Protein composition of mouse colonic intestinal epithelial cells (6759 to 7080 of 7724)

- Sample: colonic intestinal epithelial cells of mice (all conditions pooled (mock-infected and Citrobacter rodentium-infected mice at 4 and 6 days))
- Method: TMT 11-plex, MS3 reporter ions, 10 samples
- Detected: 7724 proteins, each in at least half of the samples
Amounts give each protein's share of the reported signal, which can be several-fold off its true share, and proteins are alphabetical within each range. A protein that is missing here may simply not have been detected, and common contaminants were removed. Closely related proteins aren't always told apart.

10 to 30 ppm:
gene name,description
Acbd6,Acyl-CoA-binding domain-containing protein 6
Adat3,Probable inactive tRNA-specific adenosine deaminase-like protein 3
Afm,Afamin
Ammecr1,Nuclear protein AMMECR1
Arel1,Apoptosis-resistant E3 ubiquitin protein ligase 1
Arhgap8,Rho GTPase-activating protein 8
Arl3,ADP-ribosylation factor-like protein 3
Bcl2l15,Bcl-2-like protein 15
Bcorl1,BCL-6 corepressor-like protein 1
Bloc1s3,Biogenesis of lysosome-related organelles complex 1 subunit 3
Ccser1,Serine-rich coiled-coil domain-containing protein 1
Cdk20,Cyclin-dependent kinase 20
Cenpb,Major centromere autoantigen B
Cenpq,Centromere protein Q
Cenpt,Centromere protein T
Cep20,Centrosomal protein 20
Cldn23,Claudin-23
Clps,Colipase
Coa5,Cytochrome c oxidase assembly factor 5
Commd2,COMM domain-containing protein 2
Dapp1,Dual adapter for phosphotyrosine and 3-phosphotyrosine and 3-phosphoinositide
Ddhd2,Triacylglycerol hydrolase DDHD2
Ddx59,Probable ATP-dependent RNA helicase DDX59
Dmac2,Distal membrane-arm assembly complex protein 2
Dnajb9,DnaJ homolog subfamily B member 9
Ebp,"3-beta-hydroxysteroid-Delta(8),Delta(7)-isomerase"
Eeig2,EEIG family member 2
Egln1,Egl nine homolog 1
Elf2,ETS-related transcription factor Elf-2
Emsy,BRCA2-interacting transcriptional repressor EMSY
F9,Coagulation factor IX
Fam241b,Protein FAM241B
Fam83d,Protein FAM83D
Fcer1g,High affinity immunoglobulin epsilon receptor subunit gamma
Fos,Protein c-Fos
Glmp,Glycosylated lysosomal membrane protein
Gpr180,Integral membrane protein GPR180
Gprin3,G protein-regulated inducer of neurite outgrowth 3
Gps2,G protein pathway suppressor 2
H2-Q10,"H-2 class I histocompatibility antigen, Q10 alpha chain"
H2ac21,Histone H2A type 2-B
Hip1,Huntingtin-interacting protein 1
Ifi204,Interferon-activable protein 204
Ift140,Intraflagellar transport protein 140 homolog
Il6st,Interleukin-6 receptor subunit beta
Impdh1,Inosine-5'-monophosphate dehydrogenase 1
Inpp5k,Inositol polyphosphate 5-phosphatase K
Ints15,Integrator complex subunit 15
Iqsec2,IQ motif and SEC7 domain-containing protein 2
Kansl1,KAT8 regulatory NSL complex subunit 1
Kif7,Kinesin-like protein KIF7
Klhdc3,Kelch domain-containing protein 3
Klhdc7a,Kelch domain-containing protein 7A
Macir,Macrophage immunometabolism regulator
Map1lc3b,Microtubule-associated protein 1 light chain 3 beta
Med31,Mediator of RNA polymerase II transcription subunit 31
Med7,Mediator of RNA polymerase II transcription subunit 7
Med9,Mediator of RNA polymerase II transcription subunit 9
Micall1,MICAL-like protein 1
Mif4gd,MIF4G domain-containing protein
Mms22l,Protein MMS22-like
Mpzl3,Myelin protein zero-like protein 3
N4bp3,NEDD4-binding protein 3
Ngdn,Neuroguidin
Nhej1,Non-homologous end-joining factor 1
Nudt13,"NAD(P)H pyrophosphatase NUDT13, mitochondrial"
Ovca2,Esterase OVCA2
Phf12,PHD finger protein 12
Phospho1,Phosphoethanolamine/phosphocholine phosphatase
Pigh,Phosphatidylinositol N-acetylglucosaminyltransferase subunit H
Pithd1,PITH domain-containing protein 1
Plaat3,Phospholipase A and acyltransferase 3
Plekhg6,Pleckstrin homology domain-containing family G member 6
Pmm1,Phosphomannomutase 1
Poc5,Centrosomal protein POC5
Polk,DNA polymerase kappa
Ppm1f,Protein phosphatase 1F
Ppp4r3b,Serine/threonine-protein phosphatase 4 regulatory subunit 3B
Ptprd,Receptor-type tyrosine-protein phosphatase delta
Pus7l,Pseudouridylate synthase PUS7L
Q9CYS6,Uncharacterized protein C2orf72 homolog
R3hdm4,R3H domain-containing protein 4
Rab11fip5,Rab11 family-interacting protein 5
Rab34,Ras-related protein Rab-34
Rangrf,Ran guanine nucleotide release factor
Rbm12b2,RNA-binding protein 12B-B
Renbp,N-acylglucosamine 2-epimerase
Retnlg,Resistin-like gamma
Ric1,Guanine nucleotide exchange factor subunit RIC1
Rims1,Regulating synaptic membrane exocytosis protein 1
Ripor1,Rho family-interacting cell polarization regulator 1
Sdr42e1,Short-chain dehydrogenase/reductase family 42E member 1
Sft2d1,Vesicle transport protein SFT2A
Sirt3,NAD-dependent protein deacetylase sirtuin-3
Slc27a2,Long-chain fatty acid transport protein 2
Slc36a1,Proton-coupled amino acid transporter 1
Slc4a10,Sodium-driven chloride bicarbonate exchanger
Spc24,Kinetochore protein Spc24
Sumf1,Formylglycine-generating enzyme
Taf2,Transcription initiation factor TFIID subunit 2
Tbc1d32,Protein broad-minded
Tent2,Poly(A) RNA polymerase GLD2
Terf1,Telomeric repeat-binding factor 1
Tex30,Testis-expressed protein 30
Tfcp2,Alpha-globin transcription factor CP2
Tlr2,Toll-like receptor 2
Tmem39b,Transmembrane protein 39B
Tmsb4x,Thymosin beta-4
Tnik,Traf2 and NCK-interacting protein kinase
Trmt10a,tRNA methyltransferase 10 homolog A
Ttk,Dual specificity protein kinase TTK
Txndc17,Thioredoxin domain-containing protein 17
Ube2d3,Ubiquitin-conjugating enzyme E2 D3
Ubxn2b,UBX domain-containing protein 2B
Usp22,Ubiquitin carboxyl-terminal hydrolase 22
Wdr62,WD repeat-containing protein 62
Wdr89,WD repeat-containing protein 89
Wdr90,WD repeat-containing protein 90
Zc3h3,Zinc finger CCCH domain-containing protein 3
Zdhhc7,Palmitoyltransferase ZDHHC7

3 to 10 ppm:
gene,protein name
Aasdhppt,L-aminoadipate-semialdehyde dehydrogenase-phosphopantetheinyl transferase
Abcb11,Bile salt export pump
Actr6,Actin-related protein 6
Adcy9,Adenylate cyclase type 9
Agap3,"Arf-GAP with GTPase, ANK repeat and PH domain-containing protein 3"
Ago3,Protein argonaute-3
Ahr,Aryl hydrocarbon receptor
Alg13,UDP-N-acetylglucosamine transferase subunit ALG13
Alg8,"Dolichyl pyrophosphate Glc1Man9GlcNAc2 alpha-1,3-glucosyltransferase"
Arhgap25,Rho GTPase-activating protein 25
Arhgap29,Rho GTPase-activating protein 29
Ark2n,Protein ARK2N
Arl6,ADP-ribosylation factor-like protein 6
Armc5,Armadillo repeat-containing protein 5
Atp8a2,Phospholipid-transporting ATPase IB
Atxn7,Ataxin-7
C2cd3,C2 domain-containing protein 3
Cav2,Caveolin-2
Cbll1,E3 ubiquitin-protein ligase Hakai
Ccnb2,G2/mitotic-specific cyclin-B2
Ccnd1,G1/S-specific cyclin-D1
Ccs,Copper chaperone for superoxide dismutase
Cd274,Programmed cell death 1 ligand 1
Cdc42bpa,Serine/threonine-protein kinase MRCK alpha
Cdc42ep5,Cdc42 effector protein 5
Cdc42se2,CDC42 small effector protein 2
Cep41,Centrosomal protein of 41 kDa
Churc1,Protein Churchill
Cinp,Cyclin-dependent kinase 2-interacting protein
Cir1,Corepressor interacting with RBPJ 1
Ckap2,Cytoskeleton-associated protein 2
Clcn4,H(+)/Cl(-) exchange transporter 4
Clec3b,Tetranectin
Cracr2b,EF-hand calcium-binding domain-containing protein 4A
Crip2,Cysteine-rich protein 2
Crtc2,CREB-regulated transcription coactivator 2
Csnk1g2,Casein kinase I isoform gamma-2
Ctso,Cathepsin O
Cx3cl1,Fractalkine
Cyhr1,Cysteine and histidine-rich protein 1
Dapk1,Death-associated protein kinase 1
Dctd,Deoxycytidylate deaminase
Dio1,Type I iodothyronine deiodinase
Dnase2,Deoxyribonuclease-2-alpha
Dph1,2-(3-amino-3-carboxypropyl)histidine synthase subunit 1
Dph6,Diphthine--ammonia ligase
Dqx1,ATP-dependent RNA helicase homolog DQX1
Dtd2,D-aminoacyl-tRNA deacylase 2
Dusp12,Dual specificity protein phosphatase 12
E2f3,Transcription factor E2F3
Eaf1,ELL-associated factor 1
Eepd1,Endonuclease/exonuclease/phosphatase family domain-containing protein 1
Elf4,ETS-related transcription factor Elf-4
Epsti1,Epithelial-stromal interaction protein 1
Erf,ETS domain-containing transcription factor ERF
Esco1,N-acetyltransferase ESCO1
Ets2,Protein C-ets-2
Ezh1,Histone-lysine N-methyltransferase EZH1
Fbxl15,F-box/LRR-repeat protein 15
Fbxw8,F-box/WD repeat-containing protein 8
Fmo1,Flavin-containing monooxygenase 1
Garem1,GRB2-associated and regulator of MAPK protein
Get1,Guided entry of tail-anchored proteins factor 1
Ggnbp2,Gametogenetin-binding protein 2
Gins2,DNA replication complex GINS protein PSF2
Gnptg,N-acetylglucosamine-1-phosphotransferase subunit gamma
Gpc1,Glypican-1
Gtse1,G2 and S phase-expressed protein 1
H2ac13,Histone H2A type 1-I
Hdac8,Histone deacetylase 8
Hkdc1,Hexokinase HKDC1
Hlcs,Biotin--protein ligase
Hmbox1,Homeobox-containing protein 1
Hoga1,"4-hydroxy-2-oxoglutarate aldolase, mitochondrial"
Ifit2,Interferon-induced protein with tetratricopeptide repeats 2
Ikbip,Inhibitor of nuclear factor kappa-B kinase-interacting protein
Ing4,Inhibitor of growth protein 4
Ing5,Inhibitor of growth protein 5
Inpp5f,Phosphatidylinositide phosphatase SAC2
Iqcb1,IQ calmodulin-binding motif-containing protein 1
Irak2,Interleukin-1 receptor-associated kinase-like 2
Irs1,Insulin receptor substrate 1
Itgal,Integrin alpha-L
Kansl2,KAT8 regulatory NSL complex subunit 2
Kbtbd8,Kelch repeat and BTB domain-containing protein 8
Kcmf1,E3 ubiquitin-protein ligase KCMF1
Kdf1,Keratinocyte differentiation factor 1
Kmt5c,Histone-lysine N-methyltransferase KMT5C
Krcc1,Lysine-rich coiled-coil protein 1
Kxd1,KxDL motif-containing protein 1
Lnx2,Ligand of Numb protein X 2
Maf1,Repressor of RNA polymerase III transcription MAF1 homolog
Map7d1,MAP7 domain-containing protein 1
Mastl,Serine/threonine-protein kinase greatwall
Mctp1,Multiple C2 and transmembrane domain-containing protein 1
Mcts2,Malignant T-cell-amplified sequence 2
Mpzl2,Myelin protein zero-like protein 2
Mtfmt,"Methionyl-tRNA formyltransferase, mitochondrial"
Mtfr1,Mitochondrial fission regulator 1
Mthfd2l,"Bifunctional methylenetetrahydrofolate dehydrogenase/cyclohydrolase 2, mitochondrial"
Myl1,"Myosin light chain 1/3, skeletal muscle isoform"
Myo7a,Unconventional myosin-VIIa
Nek1,Serine/threonine-protein kinase Nek1
Nfatc2ip,NFATC2-interacting protein
Nhsl1,NHS-like protein 1
Nr1h4,Bile acid receptor
Pbld2,Phenazine biosynthesis-like domain-containing protein 2
Pcnx3,Pecanex-like protein 3
Pdcl,Phosducin-like protein
Pde8b,"High affinity cAMP-specific and IBMX-insensitive 3',5'-cyclic phosphodiesterase 8B"
Pex12,Peroxisome assembly protein 12
Pja2,E3 ubiquitin-protein ligase Praja-2
Pla2g6,85/88 kDa calcium-independent phospholipase A2
Plat,Tissue-type plasminogen activator
Plekhf1,Pleckstrin homology domain-containing family F member 1
Pnpla7,Patatin-like phospholipase domain-containing protein 7
Poc1a,POC1 centriolar protein homolog A
Prkd3,Serine/threonine-protein kinase D3
Prr15,Proline-rich protein 15
Pyhin1,Pyrin and HIN domain-containing protein 1
Q3TTL0,Uncharacterized protein C3orf38 homolog
Q9CPS8,Small membrane A-kinase anchor protein
Rab31,Ras-related protein Rab-31
Rai1,Retinoic acid-induced protein 1
Rbmx2,"RNA-binding motif protein, X-linked 2"
Rbp2,Retinol-binding protein 2
Rbp4,Retinol-binding protein 4
Rcsd1,CapZ-interacting protein
Relb,Transcription factor RelB
Rgl2,Ral guanine nucleotide dissociation stimulator-like 2
Rhbdf1,Inactive rhomboid protein 1
Rhod,Rho-related GTP-binding protein RhoD
Rilp,Rab-interacting lysosomal protein
Riok1,Serine/threonine-protein kinase RIO1
Rnaseh1,Ribonuclease H1
Rnf170,E3 ubiquitin-protein ligase RNF170
Rnf181,E3 ubiquitin-protein ligase RNF181
Rnf7,RING-box protein 2
Rpf1,Ribosome production factor 1
Rufy2,RUN and FYVE domain-containing protein 2
Scamp4,Secretory carrier-associated membrane protein 4
Scnn1a,Epithelial sodium channel subunit alpha
Serinc1,Serine incorporator 1
Sft2d3,Vesicle transport protein SFT2C
Sgo1,Shugoshin 1
Sidt1,SID1 transmembrane family member 1
Slc28a2,Sodium/nucleoside cotransporter 2
Slc30a4,Probable proton-coupled zinc antiporter SLC30A4
Slc6a9,Sodium- and chloride-dependent glycine transporter 1
Slc7a6os,Probable RNA polymerase II nuclear localization protein SLC7A6OS
Smad1,Mothers against decapentaplegic homolog 1
Smyd3,Histone-lysine N-methyltransferase SMYD3
Snrnp48,U11/U12 small nuclear ribonucleoprotein 48 kDa protein
Socs6,Suppressor of cytokine signaling 6
Spire2,Protein spire homolog 2
Ss18l1,Calcium-responsive transactivator
Ssna1,Microtubule nucleation factor SSNA1
Szrd1,SUZ RNA-binding domain-containing
Tab2,TGF-beta-activated kinase 1 and MAP3K7-binding protein 2
Tada1,Transcriptional adapter 1
Tango6,Transport and Golgi organization protein 6 homolog
Tbc1d24,TBC1 domain family member 24
Tbc1d25,TBC1 domain family member 25
TCAIM,"T-cell activation inhibitor, mitochondrial"
Tceanc2,Transcription elongation factor A N-terminal and central domain-containing protein 2
Tet2,Methylcytosine dioxygenase TET2
Tfe3,Transcription factor E3
Thbs3,Thrombospondin-3
Tia1,Cytotoxic granule associated RNA binding protein TIA1
Tm2d2,TM2 domain-containing protein 2
Tmem106a,Transmembrane protein 106A
Tmem129,E3 ubiquitin-protein ligase TM129
Tmem248,Transmembrane protein 248
Tmigd1,Transmembrane and immunoglobulin domain-containing protein 1
Tnfrsf10b,Tumor necrosis factor receptor superfamily member 10B
Tnfrsf23,Tumor necrosis factor receptor superfamily member 23
Tonsl,Tonsoku-like protein
Trappc2,Trafficking protein particle complex subunit 2
Trdmt1,tRNA (cytosine(38)-C(5))-methyltransferase
Trim11,E3 ubiquitin-protein ligase TRIM11
Trim27,Zinc finger protein RFP
Trmt44,Probable tRNA (uracil-O(2)-)-methyltransferase
Trpc4ap,Short transient receptor potential channel 4-associated protein
Trpm1,Transient receptor potential cation channel subfamily M member 1
Trub2,"Pseudouridylate synthase TRUB2, mitochondrial"
Tsen54,tRNA-splicing endonuclease subunit Sen54
Ttc39c,Tetratricopeptide repeat protein 39C
Ube2d1,Ubiquitin-conjugating enzyme E2 D1
Uchl1,Ubiquitin carboxyl-terminal hydrolase isozyme L1
Ugcg,Ceramide glucosyltransferase
Uimc1,BRCA1-A complex subunit RAP80
Usp30,Ubiquitin carboxyl-terminal hydrolase 30
Vsig2,V-set and immunoglobulin domain-containing protein 2
Wdr45b,WD repeat domain phosphoinositide-interacting protein 3
Whamm,"WASP homolog-associated protein with actin, membranes and microtubules"
Xylt2,Xylosyltransferase 2
Zbed6,Zinc finger BED domain-containing protein 6
Zcchc9,Zinc finger CCHC domain-containing protein 9
Zfand1,AN1-type zinc finger protein 1
Zkscan3,Zinc finger protein with KRAB and SCAN domains 3
Znf703,Zinc finger protein 703
Zrsr2,U2 small nuclear ribonucleoprotein auxiliary factor 35 kDa subunit-related protein 2